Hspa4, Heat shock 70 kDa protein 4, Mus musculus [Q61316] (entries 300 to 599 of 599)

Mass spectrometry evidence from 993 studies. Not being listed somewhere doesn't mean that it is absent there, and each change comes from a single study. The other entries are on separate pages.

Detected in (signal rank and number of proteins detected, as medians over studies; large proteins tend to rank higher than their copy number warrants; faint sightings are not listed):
plantaris muscle: #150 of 300 (1 study)
colon absorptive progenitor cells: #350 of 1600 (1 study)
extensor digitorum longus muscle: #510 of 3400 (2 studies, 130 to 890)
colon (Mus musculus with Citrobacter rodentium): #610 of 4700 (1 study)
skeletal muscle: #510 of 3200 (16 studies, middle half 180 to 670)
skin: #470 of 2600 (4 studies, 280 to 670)
aorta: #480 of 2800 (6 studies, 230 to 670)
bone marrow-derived macrophages (Mus musculus with Mycobacterium avium): #430 of 2100 (1 study)
hepatocellular carcinoma tumor: #310 of 1100 (1 study)
lacrimal gland: #350 of 1500 (1 study)
rod photoreceptors: #300 of 1100 (1 study)
intestinal epithelial cells: #800 of 7300 (1 study)
prostate: #520 of 3100 (2 studies, 440 to 610)
liver: #630 of 4400 (98 studies, middle half 310 to 800)
bone marrow stromal cells: #270 of 800 (1 study)
C2C12 myotubes: #580 of 3700 (4 studies, 310 to 970)
soleus muscle: #570 of 3500 (8 studies, middle half 270 to 610)
gastrocnemius muscle: #510 of 2700 (7 studies, 270 to 890)
colon enterocytes: #380 of 1500 (1 study)
type II pneumocytes: #400 of 1600 (1 study)
kidney cortex: #420 of 1700 (2 studies, 400 to 440)
splenic red pulp macrophages: #820 of 6400 (1 study)
MIN6 cells: #770 of 5600 (2 studies, 350 to 1200)
circle of Willis: #650 of 4000 (1 study)
adipose tissue: #840 of 6500 (1 study)
Hoxb8-derived neutrophils: #660 of 3900 (1 study)
brain endothelial cells: #590 of 3100 (7 studies, 170 to 670)
saliva: #560 of 2700 (1 study)
gonadal white adipocytes: #940 of 7600 (1 study)
gonadal white adipose tissue: #350 of 1000 (1 study)
hepatocytes: #680 of 3900 (5 studies, 180 to 1700)
aortic arch: #480 of 1900 (2 studies, 110 to 850)
Renca cells: #330 of 920 (1 study)
colon secretory progenitor cells: #370 of 1100 (1 study)
mammary xenograft tumor (Homo sapiens with Mus musculus): #990 of 8100 (1 study)
triceps brachii muscle: #490 of 2000 (1 study)
trachea: #400 of 1300 (1 study)
MC3T3 cells: #250 of 480 (1 study)
tendon: #620 of 3000 (2 studies, 540 to 700)
colon tuft cells: #350 of 830 (1 study)
ileum (Mus musculus with Schistosoma mansoni): #400 of 1100 (1 study)
kidney tubules: #1000 of 6100 (2 studies, 860 to 1100)
small intestine epithelium: #840 of 4200 (2 studies, 690 to 980)
tibialis anterior muscle: #580 of 1900 (4 studies, 370 to 760)
skeletal muscle fibers: #540 of 1700 (2 studies, 360 to 730)
glomerulus: #860 of 4200 (5 studies, 280 to 1000)
back skin dermis: #580 of 1900 (1 study)
middle cerebral artery: #450 of 1100 (1 study)
kidney (Mus musculus with Mouse kidney parvovirus): #620 of 2100 (1 study)
blood plasma: #440 of 1000 (6 studies, 290 to 730)
tear fluid: #500 of 1300 (2 studies, 410 to 590)
superior mesenteric artery: #690 of 2400 (1 study)
blood serum: #410 of 840 (3 studies, 100 to 600)
cornea: #450 of 1000 (2 studies, 430 to 470)
lung endothelial cells: #430 of 900 (1 study)
small mesenteric artery: #480 of 1100 (1 study)
ascites: #560 of 1500 (2 studies, 490 to 630)
urine: #660 of 2000 (1 study)
cornea (Mus musculus with Homo sapiens): #440 of 830 (1 study)
ear dermis: #710 of 2000 (1 study)
primary hepatocytes: #1100 of 4900 (2 studies, 640 to 1600)
intestinal crypts: #1100 of 3800 (2 studies, 820 to 1500)
hippocampal graft (Homo sapiens with Mus musculus): #1900 of 7600 (1 study)
cerebrospinal fluid: #990 of 1900 (3 studies, 910 to 990)
cecal submucosal edema: #1100 of 2100 (1 study)
renal proximal tubule cells: #1200 of 2000 (1 study)
cerebral microvessels: #1400 of 2300 (1 study)

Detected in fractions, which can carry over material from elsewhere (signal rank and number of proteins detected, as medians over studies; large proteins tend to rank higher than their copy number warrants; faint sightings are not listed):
embryonic stem cells, cytosol: #15 of 3300 (1 study)
MH-S cells, extracellular vesicles: #28 of 4300 (1 study)
cerebral cortex, cytosol: #100 of 8200 (1 study)
embryonic fibroblasts, cytoplasm: #52 of 2000 (1 study)
Renca cells, extracellular vesicles: #34 of 840 (1 study)
cortical cultures, culture medium (Mus musculus with Human alphaherpesvirus 1): #60 of 2600 (1 study)
primary myoblasts, cytoplasm: #77 of 3800 (1 study)
hippocampus, cytosol: #110 of 7800 (1 study)
skeletal muscle, cytosol: #50 of 1500 (1 study)
cortical cultures, culture medium: #68 of 2500 (1 study)
pancreatic cancer cells, culture medium: #74 of 2800 (1 study)
liver, post-nuclear supernatant: #87 of 3800 (1 study)
TKE2 cells, extracellular vesicles: #50 of 1200 (1 study)
MC38 cells, culture medium: #63 of 1800 (1 study)
heart left ventricle, soluble fraction: #110 of 3800 (1 study)
SCLC cells, extracellular vesicles: #90 of 2300 (1 study)
brain, synaptoneurosomes: #120 of 4300 (1 study)
embryonic fibroblasts, membranes: #120 of 3700 (1 study)
pancreas, soluble fraction: #120 of 4000 (1 study)
testis, 80S ribosomes: #72 of 1400 (1 study)
early differentiated embryonic stem cells, chromatin: #130 of 4200 (1 study)
astrocytes, culture medium: #120 of 3400 (1 study)
bone marrow-derived macrophages, culture medium: #74 of 1200 (1 study)
cerebral cortex, synaptosomes: #170 of 6400 (2 studies, 93 to 250)
gastrocnemius muscle, soluble fraction: #140 of 4300 (1 study)
spinal cord, insoluble fraction: #130 of 3800 (1 study)
dermal microvascular endothelial cells, extracellular vesicles: #130 of 3300 (1 study)
small intestinal epithelial cells, cytosol: #160 of 4900 (1 study)
hippocampus, FACS-sorted mossy fiber synaptosomes: #120 of 2400 (1 study)
9091 pancreatic cancer cells, culture medium: #130 of 2700 (1 study)
hepatocytes, culture medium: #91 of 1400 (1 study)
brain, RNA-bound proteins (XRNAX): #65 of 670 (1 study)
bone marrow c-Kit+ cells, culture medium: #84 of 1000 (1 study)
cerebral cortex, synaptoneurosomes: #190 of 5500 (2 studies, 83 to 300)
cortical neuron neurites, neurites: #180 of 4500 (1 study)
stem cells, chromatin: #180 of 4300 (1 study)
epiblast stem cells, chromatin: #170 of 4000 (1 study)
Tm1 cells, culture medium: #93 of 940 (1 study)
C2C12 cells, cytoplasm: #260 of 6900 (1 study)
brain, synaptic vesicles: #180 of 3100 (1 study)
bone marrow, cytoplasm: #280 of 7300 (1 study)
retina outer nuclear layer, outer nuclear layer: #180 of 3200 (1 study)
4T1 cells, extracellular vesicles: #110 of 1100 (1 study)
hippocampus, soluble fraction: #130 of 1500 (1 study)
E0771 LM2 cells, plasma membrane: #200 of 3300 (1 study)
cytotoxic T cells, culture medium: #110 of 1000 (1 study)
hepatic stellate cells, cytosol: #190 of 3100 (1 study)
8661 pancreatic cancer cells, culture medium: #180 of 2600 (1 study)
iKras PDAC cells, OOPS organic phase: #190 of 2600 (1 study)
cancer-associated fibroblasts, culture medium: #220 of 3400 (1 study)
brain endothelial cells, culture medium: #170 of 2000 (1 study)
retina photoreceptor segments, photoreceptor segments: #210 of 3000 (1 study)
mesothelial cells, cytosol: #250 of 4200 (1 study)
striatum, synaptosomes: #340 of 7800 (1 study)
embryonic fibroblasts, culture medium: #190 of 2300 (2 studies, 100 to 270)
Melan-a cells, culture medium: #110 of 850 (1 study)
C2C12 myotubes, culture medium: #140 of 1200 (1 study)
pancreatic cancer cell lines, culture medium: #100 of 650 (1 study)
fibroblasts, culture medium: #180 of 1900 (2 studies, 130 to 230)
heart, membranes: #300 of 4900 (1 study)
primary neurons, culture medium: #92 of 470 (1 study)
brain, membranes: #260 of 3700 (4 studies, 100 to 550)
striatum, crude synaptosomes: #120 of 830 (1 study)
bone marrow neutrophils, neutrophil extracellular traps (Mus musculus with SFTS virus): #280 of 4200 (1 study)
striatum synaptosomes, synaptosomes: #220 of 2500 (1 study)
bone marrow neutrophils, neutrophil extracellular traps: #320 of 4600 (1 study)
dental epithelium, cytoplasm: #130 of 790 (1 study)
liver, cytoplasm: #400 of 6600 (1 study)
cortical neurons, membranes: #220 of 1900 (1 study)
3T3-J2 fibroblasts, culture medium: #160 of 1100 (1 study)
cortical neuron soma, soma: #380 of 5800 (1 study)
brain microvessels, microvascular fragments: #480 of 9100 (1 study)
embryonic stem cells, chromatin: #320 of 3900 (4 studies, 100 to 760)
dental epithelium, nucleus: #230 of 2000 (1 study)
brain, synaptosomes: #220 of 1800 (1 study)
small intestine, extracellular vesicles: #160 of 900 (1 study)
cortical neurons, axons: #180 of 1100 (1 study)
pancreatic cancer cells, cell surface: #130 of 590 (1 study)
cerebral cortex, synaptic fraction: #230 of 1700 (1 study)
RAW264.7 cells, culture medium: #150 of 680 (1 study)
brain, mitochondria: #280 of 2400 (3 studies, 270 to 460)
liver, extracellular vesicles: #220 of 1400 (1 study)
embryonic stem cells, acid-extracted histones: #160 of 720 (2 studies, 66 to 260)
gonadal white adipocytes, culture medium: #510 of 6900 (1 study)
brown adipose tissue, mitochondria: #410 of 4300 (1 study)
heart, decellularized extracellular matrix: #320 of 2600 (1 study)
RAW264.7 osteoclast-like cells, extracellular vesicles: #160 of 610 (1 study)
inferior colliculus, synaptosome-enriched P2 fraction: #440 of 4700 (1 study)
synaptosomes: #310 of 2300 (2 studies, 220 to 390)
hippocampus, synaptosomes: #410 of 3900 (6 studies, 67 to 580)
frontal cortex, synaptosomes: #360 of 3000 (1 study)
lung, insoluble fraction: #300 of 2000 (1 study)
T-cell blasts, T-cell immunological synaptosomes: #390 of 3300 (1 study)
small intestinal epithelial cells, membranes: #550 of 6400 (1 study)
cytotoxic T cells, extracellular vesicles: #230 of 1100 (2 studies, 140 to 320)
lung, soluble fraction: #300 of 1900 (1 study)
primary hepatocytes, culture medium: #380 of 2900 (1 study)
cerebellar neurons, axons: #240 of 1100 (1 study)
embryonic stem cells, nuclear extract: #410 of 3200 (2 studies, 140 to 680)
reprogrammed hepatocytes, culture medium: #300 of 1700 (1 study)
brain, extracellular vesicles: #440 of 2900 (2 studies, 200 to 680)
T-cell blasts, exosomes: #470 of 3100 (1 study)
bone marrow-derived macrophages, extracellular vesicles: #250 of 830 (1 study)
hippocampus, P2 membrane fraction: #480 of 2900 (1 study)
cerebellum, synaptic membranes: #490 of 3000 (1 study)
placenta, extracellular vesicles: #330 of 1200 (1 study)
embryonic stem cells, nucleus: #610 of 4200 (3 studies, 65 to 820)
lung, nuclear extract: #820 of 7400 (1 study)
skeletal muscle, soluble fraction: #540 of 3100 (1 study)
kidney, extracted fraction: #470 of 2300 (1 study)
Neuro-2a cells, soluble fraction: #350 of 1300 (1 study)
hepatic stellate cells, membranes: #640 of 3900 (1 study)
MC3T3-E1 cells, matrix vesicles: #430 of 1600 (1 study)
bone marrow, membranes: #990 of 8500 (1 study)
C2C12 cells, nucleus: #820 of 5800 (1 study)
iKras PDAC cells, RNA-bound proteins (OOPS interface): #510 of 2200 (1 study)
forebrain, integral membranes: #480 of 1900 (1 study)
B16-F10 cells, extracellular vesicles: #440 of 1500 (1 study)
liver, extracellular matrix: #600 of 2800 (1 study)
brain, nucleus: #620 of 3100 (1 study)
striatum, synaptic membranes: #600 of 2700 (2 studies, 470 to 740)
embryonic stem cells, mitotic chromosomes: #690 of 3100 (1 study)
lung, extracellular vesicles: #750 of 3600 (1 study)
retina, membranes: #820 of 4200 (1 study)
hippocampus, synaptic membranes: #680 of 2900 (1 study)
primary hepatocytes, insoluble fraction: #610 of 2200 (1 study)
prefrontal cortex, synaptic membranes: #740 of 3100 (1 study)
liver, nucleus: #730 of 2800 (1 study)
induced regulatory T cells, cell surface: #680 of 2400 (1 study)
intestinal organoids, mitochondria: #750 of 2700 (1 study)
liver, membranes: #880 of 3500 (1 study)
brain and spinal cord, myelin: #990 of 4400 (1 study)
kidney, nuclear extract: #1400 of 7200 (1 study)
mesothelial cells, membranes: #1300 of 6000 (1 study)
brain endothelial cells, extracellular vesicles: #1300 of 4900 (1 study)
pluripotent stem cells, chromatin: #1400 of 5600 (1 study)
liver, nuclear extract: #1800 of 6500 (1 study)

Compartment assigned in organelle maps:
cytosol: kidney, liver, tibialis anterior muscle, E14TG2a cells, RAW264.7 cells

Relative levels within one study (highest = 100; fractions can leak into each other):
brain 100, liver 60, kidney 48
thymus 100, spleen 73, lung 28, kidney 13
BV-2 cells 100, cultured microglia 55, microglia 46
brain 100, liver 66, kidney 56
brain 100, heart 97, large intestine 67, skeletal muscle 66, down to bone marrow 48
fractions of neural stem cells: cytosol 100, whole 46, nucleus 12
cone photoreceptors 100, rod photoreceptors 50, retina 28

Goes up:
primary B cells from mouse lymph nodes; activated vs naive: 1.6-fold (n=3)
B cells purified from lymph nodes of adult C57BL/6 mice; anti-IgM (40 h) vs naive: 1.7-fold (n=3)
B cells purified from lymph nodes of adult C57BL/6 mice; anti-IgM + anti-CD40 (40 h) vs naive: 1.8-fold (n=3)
B cells purified from lymph nodes of adult C57BL/6 mice; anti-IgM + anti-CD40 + IL-4 (40 h) vs naive: 1.6-fold (n=3)
blood plasma of haptoglobin-knockout mice; 5 days after Trypanosoma brucei brucei infection vs before infection, in haptoglobin-knockout mice: 2.6-fold (n=4)
naive CD4 T cells sorted from lymph nodes of mice; 24 h anti-CD3/CD28 activation vs resting, wild type: 1.6-fold (n=3)
decellularized extracellular matrix of colon from mice; DSS colitis day 10 vs healthy: 2.1-fold (n=5)
femoral diaphysis of C57BL/6J mice flown on the International Space Station; microgravity vs artificial 1 g, both during spaceflight: 10-fold (n=5)
medium conditioned for 24 h by gonadal white adipose tissue adipocytes from high-fat-diet-fed mice; medium from Atg7 knockout adipocytes vs medium from wild type adipocytes, both on high-fat diet: 1.7-fold (n=4)
heart tissue of mice; heterozygous Chchd10 mutant knock-in vs wild type: 1.4-fold (n=4)
naive CD4+ T cells purified from spleens of mice; 24 h activation with anti-CD3/CD28 vs resting, young mice: 1.7-fold (n=3)
oocytes isolated from mouse ovaries; postnatal day 5 vs day 2: 1.7-fold (n=6)
phagosomes isolated from RAW264.7 mouse macrophages; IFN-γ activation vs resting: 4.4-fold (n=3)

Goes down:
blastocysts from C57BL/6J female x PWK/PhJ male mice, cultured in vitro from 8-cell embryos vs full-grown oocytes of C57BL/6J female mice; blastocyst vs full-grown oocyte: 2-fold (n=2)
membrane fraction of bone marrow cells from INR leukemic mice co-cultured with bone marrow endothelial cells; Compound 27 Elovl1 inhibitor (7 days) vs vehicle: 2.8-fold (n=3)
crude synaptic vesicle fraction from brains of mice; 3 months vs 1 month old, wild type: 1.6-fold (n=3)
EpCAM+ colonic epithelial cells sorted from distal colon of C57BL/6 mice; CRM12 C. rodentium-attached cells (6 dpi) vs uninfected: 1.4-fold (n=3)
mouse embryonic fibroblasts and early iPSC colonies during reprogramming with Yamanaka factors; CYLD-deficient vs wild-type, day 3 of reprogramming: 1.7-fold (n=3)
mouse embryonic fibroblasts and early iPSC colonies during reprogramming with Yamanaka factors; CYLD-deficient vs wild-type, day 4 of reprogramming: 2-fold (n=3)
ribosome-associated proteins enriched by RAPIDASH from mouse E14 embryonic stem cells vs ribosome-containing sucrose cushion pellet from mouse E14 embryonic stem cells; RAPIDASH eluate vs sucrose cushion pellet: 1.8-fold (n=3)
mouse embryonic stem cell-derived gastruloids; 96 h vs 0 h: 1.8-fold (n=3)
mouse embryonic stem cell-derived gastruloids; 120 h vs 0 h: 1.5-fold (n=3)
neutrophils differentiated from mouse Hoxb8 cells for 4 days vs mouse Hoxb8 cell-derived progenitors, before differentiation; day 4 neutrophils vs day 0 progenitors, control cells: 1.6-fold (n=3)
intestinal epithelial cells isolated from the colon of mice; wild-type Citrobacter rodentium infection vs uninfected: 1.4-fold (n=2)
whole lenses of postnatal day 30 C57BL/6J mice vs whole lenses of postnatal day 1 C57BL/6J mice; postnatal day 30 vs postnatal day 1, wild type: 1.4-fold (n=3)
testes of adult mice; Mov10l1 conditional knockout vs littermate control: 1.5-fold (n=5)

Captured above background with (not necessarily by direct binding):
BiCAP GFP-trap pull-downs of FAM134B1-Venus fragment complexes from C2C12 myotubes; doxycycline-induced V2 complementation vs no doxycycline: 2.9-fold (n=4)
BiCAP GFP-trap pull-downs of FAM134B1-Venus fragment complexes from C2C12 myotubes; FAM134B1/FAM134B2 complex pull-down vs uninduced control: 2.2-fold (n=4)
affinity pull-downs from cultured mouse cells; wild-type bait pull-down vs control pull-down: 16-fold (n=3)
affinity pull-downs from cultured mouse cells; TBK1 pull-down vs GFP alone: 4.1-fold (n=8)
affinity pull-downs from cultured mouse cells; TUBA4A pull-down vs GFP alone: 56-fold (n=8)
immunoprecipitates from lysed sciatic dorsal root ganglia of adult mice; AMPK-alpha pull-down vs normal IgG pull-down, after sham injury: 5.7-fold (n=2)
immunoprecipitates from lysed sciatic dorsal root ganglia of adult mice; AMPK-alpha pull-down vs normal IgG pull-down, after sciatic nerve axotomy: 12-fold (n=2)
anti-FLAG pull-downs from crosslinked chromatin of mouse embryonic stem cells; wild-type Morc3-3xFLAG rescue pull-down vs untagged control pull-down: 14-fold (n=3)
anti-GFP pull-downs from mouse fibroblasts expressing EGFP-tagged bait; EGFP-Fis1 pull-down vs EGFP-OMP25 pull-down: 4.2-fold (n=3)
streptavidin pull-downs from biotin-labelled mouse IMCD3 cells; cilia-targeted BioID2 vs BioID2 alone, both wild type: 2-fold (n=6, technical repeats)
streptavidin pull-downs from mouse N2a cells stably expressing myc-APEX2-CCNF; APEX2-CCNF biotinylation with biotin-phenol vs without biotin-phenol: 19-fold (n=3)
anti-HA pull-downs from mouse N2a cells stably expressing HA-FLAG-tagged proteins; HA-FLAG-CCNF pull-down vs HA-FLAG-TBC1D7 pull-down: 4-fold (n=3)
streptavidin pull-downs from sternocleidomastoid muscle of biotin-injected mice; neurofascin-155-TurboID proximity labelling vs no-TurboID control: quantified only in Nfasc-TurboID (n=2)

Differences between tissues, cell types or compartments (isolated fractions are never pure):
extracellular vesicles from mouse 4T1 breast cancer cells; MoVes vs large EVs: 2.2-fold lower (n=3)
Mus musculus; brain capillary fraction vs whole brain lysate: 3.2-fold lower (n=4)
Mus musculus; isolated brain endothelial cells vs full brain tissue: 2.5-fold lower (n=4)
Mus musculus; kidney vs brain: 2.1-fold lower (n=2)
Mus musculus; kidney vs brain: 1.8-fold lower (n=2)
Mus musculus nuclear extract; kidney vs liver, ZT7: 1.8-fold higher (n=3)
Mus musculus; liver vs brain: 1.7-fold lower (n=2)
Mus musculus; liver vs brain: 1.5-fold lower (n=2)
Mus musculus; lung vs kidney: 1.9-fold higher (n=3)
Mus musculus nuclear extract; lung vs liver, ZT7: 4.3-fold higher (n=3)
mouse neural stem cells; nucleus vs whole cell input: 3.9-fold lower (n=4)
mouse neural stem cells; nucleus vs cytosol: 8.5-fold lower (n=4)
Mus musculus T-cell blasts; TIS vs parental cell lysate: 1.6-fold lower (n=3)
Mus musculus T-cell blasts; TIS vs parental cell lysate: 1.7-fold lower (n=3)

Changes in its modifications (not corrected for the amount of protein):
S429 phosphorylation (Q61316): mouse Ba/F3 pro-B cells expressing JAK2; JAK2 V617F vs wild-type JAK2, both untreated: quantified only in WT untreated (n=4)
S429 phosphorylation (Q61316): mouse Ba/F3 pro-B cells expressing JAK2 V617F; Ybx1 shRNA knockdown vs non-targeting shRNA: 2.6-fold lower (n=4)
S503 phosphorylation (Q61316): hippocampus of adult male C57BL/6N mice; pilocarpine-induced status epilepticus vs mock treatment, both 24 h after, diazepam given to both: 1.5-fold higher (n=4)
S548 phosphorylation (Q61316): mouse embryonic stem cells (E14TG2a) differentiated towards epiblast-like cells; 72 h of epiblast-like cell induction vs untreated: 3.3-fold higher (n=4)
S548 phosphorylation (Q61316): hippocampus of adult male C57BL/6N mice; pilocarpine-induced status epilepticus vs mock treatment, both 4 h after, diazepam given to both: 1.4-fold higher (n=4)
S554 phosphorylation (Q61316): ULK1/ULK2 double knockout mouse embryonic fibroblasts; human ULK1 re-expression vs vector control, both starved in HBSS: 3.7-fold higher (n=5)
S554 phosphorylation (UID34538): mouse IB10 embryonic stem cells; 1 Gy X-rays vs unirradiated, 5 min after irradiation: 1.8-fold lower (n=6)
S554 phosphorylation (Q61316): hippocampus of adult male C57BL/6N mice; pilocarpine-induced status epilepticus vs mock treatment, both 4 h after, diazepam given to both: 1.7-fold higher (n=4)
S634 phosphorylation (Q61316): quiescent primary lung fibroblasts from mice, grown to confluence in culture; 32 °C vs 37 °C, both in 350 mOsm/l medium: 1.5-fold lower (n=2)
S76 phosphorylation (Q61316): liver of mice; long-acting glucagon analogue vs vehicle, chow diet: 4.2-fold higher (n=4)
S76 phosphorylation (Q61316): liver of mice; long-acting glucagon analogue vs vehicle, wild type on high-fat diet: 3.1-fold higher (n=4)
S76 phosphorylation (Q61316): quiescent primary lung fibroblasts from mice, grown to confluence in culture; 450 mOsm/l medium vs 350 mOsm/l control, both at 37 °C: 1.5-fold higher (n=2)
S76 phosphorylation (Q61316): mouse NMuMG mammary epithelial cells stably expressing the indicated construct; Fgfr2 lacking exon 18 overexpression vs GFP: 1.7-fold lower (n=4)
S781 phosphorylation (Q61316): hippocampus of adult male C57BL/6N mice; pilocarpine-induced status epilepticus vs mock treatment, both 4 h after, diazepam given to both: 1.5-fold lower (n=4)
S816 phosphorylation (Q61316): mouse 3T3-L1 adipocytes differentiated in culture; chronic insulin vs untreated, both insulin-stimulated: 3.7-fold lower (n=4)
S816 phosphorylation (Q61316): mouse 3T3-L1 adipocytes differentiated in culture; dexamethasone vs untreated, both unstimulated: 3-fold lower (n=4)
S816 phosphorylation (Q61316): BRCA1-deficient KB1P mammary tumours of mice; 15 Gy irradiation vs no irradiation, PARPi-naive tumours: 8.3-fold higher (n=12)
S817 phosphorylation (UID34542): mouse IB10 embryonic stem cells; 1 Gy X-rays vs unirradiated, 0.5 h after irradiation: 3.2-fold higher (n=6)
S817 phosphorylation (UID34542): mouse IB10 embryonic stem cells; 1 Gy X-rays vs unirradiated, 4 h after irradiation: 1.7-fold higher (n=6)
S817 phosphorylation (UID34542): Xrcc5 (Ku80) knockout mouse IB10 embryonic stem cells; 1 Gy X-rays vs unirradiated, 0.5 h after irradiation, in Xrcc5 (Ku80) knockout cells: 3.6-fold higher (n=4)
S817 phosphorylation (UID34542): Xrcc5 (Ku80) knockout mouse IB10 embryonic stem cells; 1 Gy X-rays vs unirradiated, 4 h after irradiation, in Xrcc5 (Ku80) knockout cells: 2.8-fold higher (n=4)
T540 phosphorylation (Q61316): 3T3-L1 adipocytes differentiated in culture from fibroblasts; BCNU and auranofin (2 h) vs untreated, both without insulin: 2.1-fold higher (n=4)
T540 phosphorylation (Q61316): 3T3-L1 adipocytes differentiated in culture from fibroblasts; BCNU and auranofin (2 h) vs untreated, both stimulated with insulin: 2.1-fold higher (n=4)
T540 phosphorylation (Q61316): 3T3-L1 adipocytes differentiated in culture from fibroblasts; insulin stimulation vs no insulin, both untreated: 2.2-fold higher (n=4)
T540 phosphorylation (Q61316): mouse 3T3-L1 adipocytes differentiated in culture; insulin (100 nM, 10 min) vs no insulin, in control cells: 2.7-fold higher (n=6)
T540 phosphorylation (Q61316): mouse 3T3-L1 adipocytes differentiated in culture; insulin (100 nM, 10 min) vs no insulin, in dexamethasone-treated cells: 3.2-fold higher (n=4)
T540 phosphorylation (Q61316): mouse 3T3-L1 adipocytes differentiated in culture; insulin (100 nM, 10 min) vs no insulin, in TNF-treated cells: 2-fold higher (n=4)
T540 phosphorylation (Q61316): mouse 3T3-L1 adipocytes differentiated in culture; insulin (100 nM, 10 min) vs no insulin, in MPQ-treated cells: 2.7-fold higher (n=4); this study has 3 more such comparisons
T540 phosphorylation (Q61316): mouse Ba/F3 pro-B cells expressing JAK2; EPO vs untreated, wild-type JAK2: 1.6-fold higher (n=4)
T540 phosphorylation (Q61316): mouse Ba/F3 pro-B cells expressing JAK2; ruxolitinib and EPO vs EPO alone, wild-type JAK2: 1.9-fold lower (n=4)
T540 phosphorylation (Q61316): mouse embryonic stem cells (E14TG2a) differentiated towards epiblast-like cells; 30 min of epiblast-like cell induction vs untreated: 3.7-fold higher (n=4)
T540 phosphorylation (Q61316): mouse embryonic stem cells (E14TG2a) differentiated towards epiblast-like cells; 1 h of epiblast-like cell induction vs untreated: 3.2-fold higher (n=4)
T540 phosphorylation (Q61316): Erk1-knockout, Erk2-null mouse embryonic stem cells expressing analogue-sensitive Erk2 Q103A and inducible cRAF-ErT2; 4OHT induction of cRAF-ErT2 (2 h) vs non-induced, both with DMSO: 3.1-fold higher (n=3)
T540 phosphorylation (Q61316): quiescent primary lung fibroblasts from mice, grown to confluence in culture; 32 °C vs 37 °C, both in 350 mOsm/l medium: 2.5-fold lower (n=2)
Y336 phosphotyrosine (Q61316): mouse NMuMG mammary epithelial cells stably expressing the indicated construct; Fgfr2 lacking exon 18 vs full-length Fgfr2: 1.5-fold lower (n=3)